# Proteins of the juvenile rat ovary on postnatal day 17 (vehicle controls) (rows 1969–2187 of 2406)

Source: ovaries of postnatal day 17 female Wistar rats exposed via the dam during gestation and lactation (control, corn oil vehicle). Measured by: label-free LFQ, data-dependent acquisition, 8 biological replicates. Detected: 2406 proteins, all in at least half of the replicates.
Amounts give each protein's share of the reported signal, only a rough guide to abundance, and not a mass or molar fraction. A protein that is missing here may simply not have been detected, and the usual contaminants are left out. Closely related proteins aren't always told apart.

Rank	Gene name	Name	Amount (ppm)	Seen in
1969	Ptk2	Focal adhesion kinase 1	17	5/8
1970	Fam114a2	Family with sequence similarity 114, member A2	17	8/8
1971	Stat1	Signal transducer and activator of transcription	17	8/8
1972	Abcf3	ATP-binding cassette sub-family F member 3	17	6/8
1973	Crot	Peroxisomal carnitine O-octanoyltransferase	17	7/8
1974	Map1s	Microtubule-associated protein 1S	17	8/8
1975	Qng1	Queuosine 5'-phosphate N-glycosylase/hydrolase	17	7/8
1976	Sfxn1	Sideroflexin-1	17	8/8
1977	Tollip	Toll-interacting protein	17	8/8
1978	Plec	Plectin	17	6/8
1979	Rnasel	Ribonuclease L	17	7/8
1980	Sart3	Spliceosome associated factor 3, U4/U6 recycling protein	17	7/8
1981	Osbpl1a	Oxysterol-binding protein-related protein 1	17	7/8
1982	Dctn3	Dynactin 3-like 1	17	8/8
1983	Alox15	Polyunsaturated fatty acid lipoxygenase ALOX15	16	6/8
1984	Pik3r1	Phosphatidylinositol 3-kinase regulatory subunit alpha	16	8/8
1985	Meis1	Meis1 protein	16	7/8
1986	Wasl	Actin nucleation-promoting factor WASL	16	8/8
1987	Ca1	Carbonic anhydrase 1	16	8/8
1988	Gid8		16	7/8
1989	Gpt2		16	8/8
1990	Ptbp2	Polypyrimidine tract-binding protein 2	16	6/8
1991	Tuba3a	Tubulin alpha-3 chain	16	7/8
1992	Tbl1xr1	F-box-like/WD repeat-containing protein TBL1XR1	16	7/8
1993	Lrrc40	Leucine rich repeat containing 40	16	8/8
1994	Lgmn	Legumain	16	7/8
1995	Vwa8		16	7/8
1996	Dcakd	Dephospho-CoA kinase domain-containing protein	16	7/8
1997	Mecp2	Methyl-CpG-binding protein 2	16	8/8
1998	Dnajc13	DnaJ heat shock protein family (Hsp40) member C13	16	8/8
1999	Vps35l	VPS35 endosomal protein-sorting factor-like	16	7/8
2000	Agfg1	Arf-GAP domain and FG repeat-containing protein 1	16	8/8
2001	Sun2	Sad1 and UNC84 domain containing 2	16	6/8
2002	Kctd14	Potassium channel tetramerization domain containing 14	16	6/8
2003	AABR07034438.1	UBX domain-containing protein 7	16	5/8
2004	Tcaf1	TRPM8 channel-associated factor 1	16	7/8
2005	Ptpn23	Tyrosine-protein phosphatase non-receptor type 23	16	7/8
2006	Rnf213	Ring finger protein 213	16	8/8
2007	Pygl	Glycogen phosphorylase, liver form	16	8/8
2008	Afdn	Afadin	16	8/8
2009	Cdc73	Parafibromin	16	8/8
2010	Cspg4	Chondroitin sulfate proteoglycan 4	16	6/8
2011	Nbas	NBAS subunit of NRZ tethering complex	16	8/8
2012	Phex	Phosphate regulating endopeptidase X-linked	16	8/8
2013	Vtn	Vitronectin	16	8/8
2014	Pgm2l1	Phosphoglucomutase 2-like 1	16	7/8
2015	B4galt1	Beta-1,4-galactosyltransferase	15	8/8
2016	Fndc3b	Fibronectin type III domain containing 3B	15	8/8
2017	Fads2	Acyl-CoA 6-desaturase	15	8/8
2018	Ndufa2	NADH dehydrogenase [ubiquinone] 1 alpha subcomplex subunit 2	15	8/8
2019	Rab11a/Rab11b	Ras-related protein Rab-11A	15	7/8
2020	Actbl2	Actin, beta-like 2	15	8/8
2021	Csad	Cysteine sulfinic acid decarboxylase	15	6/8
2022	Ncl	Nucleolin	15	6/8
2023	Ubr2	E3 ubiquitin-protein ligase	15	8/8
2024	Hba-a3	Hemoglobin alpha, adult chain 3	15	8/8
2025	Polr2g	DNA-directed RNA polymerase II subunit RPB7	15	8/8
2026	Dmd	Dystrophin Dp71ab	15	8/8
2027	Spcs3	Signal peptidase complex subunit 3	15	8/8
2028	Xrcc6	X-ray repair cross-complementing protein 6	15	7/8
2029	Entpd5	Ectonucleoside triphosphate diphosphohydrolase 5	15	7/8
2030	Nol11		15	8/8
2031	Tns1	Tensin 1	15	8/8
2032	Tbl3	Transducin beta-like protein 3	15	8/8
2033	Clu	Clusterin	15	8/8
2034	Acot7	Cytosolic acyl coenzyme A thioester hydrolase	15	8/8
2035	Cops6	COP9 signalosome complex subunit 6	15	7/8
2036	Dhx36	ATP-dependent DNA/RNA helicase DHX36	15	8/8
2037	Tnpo3	Transportin 3	15	6/8
2038	Map2k3	mitogen-activated protein kinase kinase	15	7/8
2039	Tln2	Talin 2	15	7/8
2040	Aldh1l2	10-formyltetrahydrofolate dehydrogenase	14	8/8
2041	Ppm1f	Protein phosphatase 1F	14	5/8
2042	Paip1	Poly(A) binding protein interacting protein 1	14	8/8
2043	Pdcd10	Programmed cell death protein 10	14	8/8
2044	Serpina4	Serpin family A member 4	14	8/8
2045	Tbl2		14	7/8
2046	Soat1	Sterol O-acyltransferase 1	14	7/8
2047	Gfm1	Elongation factor G, mitochondrial	14	7/8
2048	Hmcn1	Hemicentin 1	14	5/8
2049	Tpd52		14	8/8
2050	Ube4b	Ubiquitin conjugation factor E4	14	8/8
2051	Mob1a	MOB kinase activator 1A	14	8/8
2052	Snrpc	U1 small nuclear ribonucleoprotein C	14	8/8
2053	Cnpy3	Protein canopy homolog 3	14	8/8
2054	Cul2	Cullin 2	14	8/8
2055	Gtpbp1	GTP-binding protein 1	14	8/8
2056	Prkcd	Protein kinase C delta type	14	8/8
2057	Tprkb	EKC/KEOPS complex subunit Tprkb	14	8/8
2058	Ints4	Integrator complex subunit 4	14	7/8
2059	Efhd2	EF-hand domain-containing protein D2	14	7/8
2060	Cpsf2	Cleavage and polyadenylation specificity factor subunit 2	14	7/8
2061	Ap2s1	AP-2 complex subunit sigma	14	8/8
2062	Gata4	Transcription factor GATA-4	14	8/8
2063	Rap1a	Ras-related protein Rap-1A	14	8/8
2064	Ints9	Integrator complex subunit 9	14	8/8
2065	Apip	Methylthioribulose-1-phosphate dehydratase	13	7/8
2066	Psmb10	Proteasome subunit beta type-10	13	8/8
2067	Wdr11	WD repeat domain 11	13	7/8
2068	Ccdc22	Coiled-coil domain-containing protein 22	13	7/8
2069	Hspa2	Heat shock-related 70 kDa protein 2	13	7/8
2070	Pak3	Serine/threonine-protein kinase PAK 3	13	8/8
2071	Bcs1l		13	8/8
2072	Ube2z	Ubiquitin-conjugating enzyme E2 Z	13	8/8
2073	Dera	deoxyribose-phosphate aldolase	13	7/8
2074	Mrpl47		13	8/8
2075	Pelo	Protein pelota homolog	13	7/8
2076	Txnl4a	Thioredoxin-like protein	13	7/8
2077	Mcee	Methylmalonyl CoA epimerase	13	7/8
2078	Atp5f1d	ATP synthase F(1) complex subunit delta, mitochondrial	13	8/8
2079	Nup50	Nuclear pore complex protein Nup50	13	8/8
2080	Dbn1	Drebrin	13	8/8
2081	Cmss1	Protein CMSS1	13	8/8
2082	Deptor	DEP domain containing MTOR-interacting protein	13	7/8
2083	Gabpa	GA binding protein transcription factor subunit alpha	13	8/8
2084	Man2c1	Alpha-mannosidase 2C1	13	7/8
2085	Clpx	ATP-dependent clpX-like chaperone, mitochondrial	13	8/8
2086	Hectd1	E3 ubiquitin-protein ligase	13	8/8
2087	Cul1	Cullin-1	13	8/8
2088	Xab2	Pre-mRNA-splicing factor SYF1	13	8/8
2089	Nif3l1	NIF3-like protein 1	13	6/8
2090	Dtd1	D-tyrosyl-tRNA(Tyr) deacylase	13	8/8
2091	Ltbp4	Latent-transforming growth factor beta-binding protein 4	13	8/8
2092	Sgpl1	Sphingosine-1-phosphate lyase 1	13	8/8
2093	Epb41l3	Erythrocyte membrane protein band 4.1-like 3	13	8/8
2094	Selenof	Selenoprotein F	13	6/8
2095	Lsm14b		13	8/8
2096	Tnpo2	Transportin 2	12	5/8
2097	Gnas	Guanine nucleotide-binding protein G(s) subunit alpha isoforms short	12	8/8
2098	Ubfd1	Ubiquitin family domain containing 1	12	7/8
2099	Nup160	Nucleoporin 160	12	7/8
2100	Eif2b4	Translation initiation factor eIF2B subunit delta	12	8/8
2101	Nup35	Nucleoporin NUP35	12	8/8
2102	Ppp6r1		12	6/8
2103	Ooep	Oocyte expressed protein	12	7/8
2104	Etl4		12	8/8
2105	Pno1	RNA-binding protein PNO1	12	7/8
2106	Dag1	Dystroglycan 1	12	8/8
2107	Vps25	Vacuolar protein-sorting-associated protein 25	12	8/8
2108	Ogfr	Opioid growth factor receptor	12	8/8
2109	Rdx	Radixin	12	5/8
2110	Grb2	Growth factor receptor-bound protein 2	12	8/8
2111	Acp6	Acid phosphatase 6, lysophosphatidic	12	8/8
2112	Exoc1	Exocyst complex component 1	12	7/8
2113	Aox1	Aldehyde oxidase 1	12	6/8
2114	Kif2a	Kinesin-like protein KIF2A	12	8/8
2115	Lzic	Protein LZIC	12	7/8
2116	Nrbp1	Nuclear receptor-binding protein	12	6/8
2117	Grwd1	Glutamate-rich WD repeat-containing protein 1	12	8/8
2118	Tcaf2c	TRPM8 channel associated factor 2C	12	7/8
2119	Sf3b2	Splicing factor 3b, subunit 2	12	6/8
2120	Mtor	Serine/threonine-protein kinase mTOR	12	6/8
2121	Skic3	SKI3 subunit of superkiller complex	12	8/8
2122	Pcbd2	Thioredoxin domain containing 15	12	8/8
2123	Slc25a21	Mitochondrial 2-oxodicarboxylate carrier	12	5/8
2124	Ybx3	Y box binding protein 3	11	8/8
2125	Nub1	Negative regulator of ubiquitin-like proteins 1	11	8/8
2126	Mfap2	Microfibril associated protein 2	11	8/8
2127	Rfc5	Replication factor C subunit 5	11	8/8
2128	Afg3l2	AFG3 like matrix AAA peptidase subunit 2	11	7/8
2129	Hsd17b8	(3R)-3-hydroxyacyl-CoA dehydrogenase	11	8/8
2130	Tial1	Nucleolysin TIAR	11	8/8
2131	Slmap	Sarcolemma associated protein	11	7/8
2132	Mta1	Metastasis-associated protein MTA1	11	8/8
2133	Acss1	Acetyl-coenzyme A synthetase	11	7/8
2134	Epm2aip1	EPM2A interacting protein 1	11	6/8
2135	Ostf1	Osteoclast-stimulating factor 1	11	6/8
2136	Syap1	Synapse-associated protein 1	11	8/8
2137	Q642A4	UPF0598 protein C8orf82 homolog	11	8/8
2138	Ist1	IST1 homolog	11	6/8
2139	Eif4g3	Eukaryotic translation initiation factor 4 gamma, 3	11	7/8
2140	Ankrd13a	Ankyrin repeat domain 13a	11	8/8
2141	Pdhx	Ac1164	11	7/8
2142	Mrpl10	Large ribosomal subunit protein uL10m	11	7/8
2143	Skic2	Superkiller complex protein 2	11	8/8
2144	Cdkn2aip	CDKN2A-interacting protein	11	6/8
2145	Aasdhppt	L-aminoadipate-semialdehyde dehydrogenase-phosphopantetheinyl transferase	11	7/8
2146	Lipe	Hormone-sensitive lipase	11	8/8
2147	Eif3a	Eukaryotic translation initiation factor 3 subunit A	11	7/8
2148	Ptcd3	Small ribosomal subunit protein mS39	11	5/8
2149	Vac14	Protein VAC14 homolog	11	7/8
2150	Uchl5	Ubiquitin carboxyl-terminal hydrolase	11	8/8
2151	Smpd1	Sphingomyelin phosphodiesterase	11	7/8
2152	C10h17orf75	Similar to human chromosome 17 open reading frame 75	11	6/8
2153	Scyl2	SCY1-like protein 2	11	8/8
2154	Ndufs6	NADH dehydrogenase [ubiquinone] iron-sulfur protein 6, mitochondrial	11	8/8
2155	Coq8a	Atypical kinase COQ8A, mitochondrial	11	6/8
2156	Chmp4b	Charged multivesicular body protein 4B	11	8/8
2157	Ap3m1	AP-3 complex subunit mu-1	11	8/8
2158	Psmd9	26S proteasome non-ATPase regulatory subunit 9	11	7/8
2159	Rfk		11	5/8
2160	B3galtl		11	8/8
2161	Prim2	DNA primase large subunit	11	8/8
2162	Sqor	Sulfide:quinone oxidoreductase, mitochondrial	11	8/8
2163	Msi1	RNA-binding protein Musashi homolog 1	11	4/8
2164	Ces1c	Carboxylesterase 1C	11	8/8
2165	Ptk7		10	8/8
2166	Nup85	Nuclear pore complex protein Nup85	10	5/8
2167	Mrps16	Small ribosomal subunit protein bS16m	10	5/8
2168	Dcp1a	5'-(N(7)-methylguanosine 5'-triphospho)-[mRNA] hydrolase	10	8/8
2169	Sdhd	Succinate dehydrogenase [ubiquinone] cytochrome b small subunit, mitochondrial	10	6/8
2170	Dhx30	ATP-dependent RNA helicase DHX30	10	7/8
2171	Ccs	Copper chaperone for superoxide dismutase	10	5/8
2172	Mrps34	SplA/ryanodine receptor domain and SOCS box containing 3	10	8/8
2173	Commd9	COMM domain containing 9	10	6/8
2174	Poldip3	Polymerase delta-interacting protein 3	10	8/8
2175	Atl2	Atlastin GTPase 2	10	7/8
2176	Itga5		10	6/8
2177	Smyd5	Protein-lysine N-trimethyltransferase SMYD5	10	7/8
2178	Parp3		10	7/8
2179	Inhca	Inhibitor of carbonic anhydrase	10	5/8
2180	Gtf2f2	General transcription factor IIF subunit 2	10	7/8
2181	Dock7	Dedicator of cytokinesis 7	10	8/8
2182	Plrg1	Pleiotropic regulator 1	10	8/8
2183	Synpo2	Synaptopodin-2	10	8/8
2184	Cul7	Cullin-7	10	6/8
2185	Pold2	DNA polymerase delta subunit 2	10	7/8
2186	Nucb2	Nucleobindin-2	9.9	7/8
2187	Phf5a	PHD finger-like domain-containing protein 5A	9.9	8/8